## NOP13 Nucleolar protein 13, Saccharomyces cerevisiae

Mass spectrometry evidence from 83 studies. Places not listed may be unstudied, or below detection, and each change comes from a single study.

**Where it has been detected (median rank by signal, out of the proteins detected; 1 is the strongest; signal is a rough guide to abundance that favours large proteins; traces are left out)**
• cultured cells; #870 of 3200 (74 studies, middle half 590 to 1200)

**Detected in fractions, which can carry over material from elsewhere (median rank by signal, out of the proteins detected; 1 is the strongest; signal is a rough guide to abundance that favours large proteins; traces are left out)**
• cultured cells, crude membranes; #110 of 3500 (1 study)
• cultured cells, chromatin; #150 of 4300 (2 studies, 95 to 200)
• cultured cells, carbonate-washed membranes; #260 of 2900 (1 study)
• cultured cells, 78,000 g pellet; #270 of 2800 (1 study)
• cultured cells, pellet fraction (high molecular weight complexes); #180 of 830 (1 study)
• cultured cells, ER membranes, Rtn1 immunoisolation; #260 of 1600 (1 study)
• cultured cells, 24,000 g pellet; #390 of 3400 (1 study)
• cultured cells, nucleus; #420 of 3400 (2 studies, 180 to 660)
• cultured cells, ribosomes; #370 of 1900 (1 study)
• cultured cells, 12,000 g pellet; #580 of 3600 (1 study)
• cultured cells, insoluble fraction; #700 of 3000 (2 studies, 520 to 870)
• cultured cells, 1,000 g pellet; #790 of 3900 (1 study)
• cultured cells, 6,000 g pellet; #840 of 4000 (1 study)
• cultured cells, cytosol; #730 of 2600 (1 study)
• cultured cells, 3,000 g pellet; #1000 of 3900 (1 study)

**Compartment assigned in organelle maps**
• nucleus; yeast cells

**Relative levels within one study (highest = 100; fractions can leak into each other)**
• fractions of cultured cells: ER membranes, Rtn1 immunoisolation 100, crude membranes 79, whole 57, carbonate-washed membranes 52
• fractions of cultured cells: 78,000 g pellet 100, 24,000 g pellet 70, 12,000 g pellet 51, 1,000 g pellet 47, down to cytosol 32

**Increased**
• Saccharomyces cerevisiae P1 strain colonies grown 4 days on GMA medium | psr1 psr2 double deletion vs wild type | 1.6-fold (n=3)
• Saccharomyces cerevisiae cells | 2 h recovery vs YPE growth, wild type | 1.9-fold (n=3)

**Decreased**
• wild-type Saccharomyces cerevisiae cells grown in SCD medium | tunicamycin (4 h) vs untreated | 2.6-fold (n=4)
• wild-type Saccharomyces cerevisiae cells grown in SCD medium | tunicamycin (4 h) vs untreated, in rpn4 deletion cells | 2.1-fold (n=4)
• soluble fraction of Saccharomyces cerevisiae cultures | 46 °C for 30 min vs 25 °C | 5.3-fold (n=3)
• Saccharomyces cerevisiae cells grown in synthetic complete glucose medium | ups1Δ vs wild type | 1.5-fold (n=4)
• chromatin fraction of alpha-factor G1-arrested Saccharomyces cerevisiae cells | Zeocin vs untreated, in wild-type cells | 2-fold (n=3)
• Saccharomyces cerevisiae cells | 42 °C for 60 min vs 25 °C, Hsf1-depleted Msn2/4-deleted cells | 1.8-fold (n=3)
• Saccharomyces cerevisiae cells | 37 °C for 60 min vs 25 °C, Hsf1-depleted Msn2/4-deleted cells | 1.8-fold (n=3)
• Saccharomyces cerevisiae anchor-away strain cells | 42 °C for 30 min vs 25 °C, Hsf1-depleted Msn2/4-deleted cells | 1.5-fold (n=3)
• whole-cell homogenate of Saccharomyces cerevisiae (strain SSY122) cells grown in SCD medium | 8 mM DTT (2 h) vs untreated | 1.8-fold (n=3)
• whole-cell homogenate of Saccharomyces cerevisiae (strain SSY122) cells grown in SCD medium | 2 ug/ml tunicamycin (3 h) vs untreated | 1.9-fold (n=3)
• Saccharomyces cerevisiae cells | ethanol vs glucose as carbon source, wild type | 2.4-fold (n=4)

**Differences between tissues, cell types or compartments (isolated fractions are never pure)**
• high-speed sedimentation fractions of cross-linked lysate of Saccharomyces cerevisiae cells expressing Myc-tagged Tpk3 | pellet vs supernatant fraction, unstressed | 9.6-fold higher (n=3)
• Saccharomyces cerevisiae cells expressing Elo3 bait grown in SCD complete medium | Elo3-isolated ER membranes vs whole cell lysate | 3.2-fold lower (n=3)
• Saccharomyces cerevisiae cells expressing Rtn1 bait grown in SCD complete medium | Rtn1-isolated ER membranes vs whole cell lysate | 3-fold lower (n=3)

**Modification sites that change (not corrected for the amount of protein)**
• S101 phosphorylation (P53883): Saccharomyces cerevisiae cells grown in SD medium | 8 days of starvation vs exponential growth, both untreated | quantified only in day 8 untreated (n=3)
• S101 phosphorylation (P53883): Saccharomyces cerevisiae cells grown in SD medium | heat shock vs exponential growth, both untreated | quantified only in heat shock untreated (n=3)
• S101 phosphorylation (P53883): Saccharomyces cerevisiae wild-type cells grown in synthetic dextrose complete medium | nitrogen starvation vs exponential growth, wild type | 1.9-fold lower (n=6)
• S101 phosphorylation (P53883): Saccharomyces cerevisiae BY4741 cells | starvation vs exponential growth | 4.2-fold higher (n=2)
• S2 phosphorylation (P53883): Saccharomyces cerevisiae cells grown in SD medium | 8 days of starvation vs exponential growth, both untreated | 2.5-fold lower (n=3)
• S2 phosphorylation (P53883): Saccharomyces cerevisiae BY4741 cells | starvation vs exponential growth | 2-fold lower (n=2)
• S331 phosphorylation (P53883): W303 Saccharomyces cerevisiae cells synchronized in G1 with alpha factor and released | nocodazole mitotic arrest (90 min) vs early S-phase (30 min) after release from G1 | 2.5-fold lower (n=3)
• S335 phosphorylation (P53883): Saccharomyces cerevisiae cells grown in SD medium | heat shock vs exponential growth, both untreated | quantified only in exponential untreated (n=3)
• S335 phosphorylation (P53883): Saccharomyces cerevisiae BY4741 cells | starvation vs exponential growth | 1.9-fold higher (n=2)
• S336 phosphorylation (P53883): Saccharomyces cerevisiae wild-type cells grown in synthetic dextrose complete medium | nitrogen starvation vs exponential growth, wild type | 2.5-fold lower (n=6)
• S378 phosphorylation (P53883): Saccharomyces cerevisiae cells grown in SD medium | 8 days of starvation vs exponential growth, both untreated | 13-fold higher (n=3)
• S378 phosphorylation (P53883): Saccharomyces cerevisiae wild-type cells grown in synthetic dextrose complete medium | nitrogen starvation vs exponential growth, wild type | 6.9-fold lower (n=6)
• S378 phosphorylation (P53883): Saccharomyces cerevisiae BY4741 cells | starvation vs exponential growth | 11-fold higher (n=2)
• S7 phosphorylation (P53883): Saccharomyces cerevisiae wild-type cells grown in synthetic dextrose complete medium | nitrogen starvation vs exponential growth, wild type | 1.7-fold lower (n=6)
• T105 phosphorylation (P53883): W303 Saccharomyces cerevisiae cells synchronized in G1 with alpha factor and released | nocodazole mitotic arrest (90 min) vs early S-phase (30 min) after release from G1 | 1.5-fold lower (n=3)
• T105 phosphorylation (P53883): Saccharomyces cerevisiae cells grown in SD medium | 8 days of starvation vs exponential growth, both untreated | quantified only in day 8 untreated (n=3)
• T105 phosphorylation (P53883): Saccharomyces cerevisiae cells grown in SD medium | heat shock vs exponential growth, both untreated | quantified only in heat shock untreated (n=3)
• T105 phosphorylation (P53883): Saccharomyces cerevisiae BY4741 cells | starvation vs exponential growth | 3.3-fold higher (n=2)
• T107 phosphorylation (P53883): Saccharomyces cerevisiae wild-type cells grown in synthetic dextrose complete medium | nitrogen starvation vs exponential growth, wild type | 1.6-fold higher (n=6)